## Chlorocebus sabaeus NUCKS1, Nuclear casein kinase and cyclin dependent kinase substrate 1

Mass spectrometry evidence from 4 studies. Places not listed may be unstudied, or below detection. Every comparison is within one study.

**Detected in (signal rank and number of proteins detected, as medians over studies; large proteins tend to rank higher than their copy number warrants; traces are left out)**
  Vero E6 cells; rank 500 of 5100 (2 studies, 190 to 800)
  Vero E6 cells (Chlorocebus sabaeus with Severe acute respiratory syndrome coronavirus 2); rank 970 of 4400 (3 studies, 820 to 1100)
  COS-7 cells; rank 4200 of 7900 (1 study)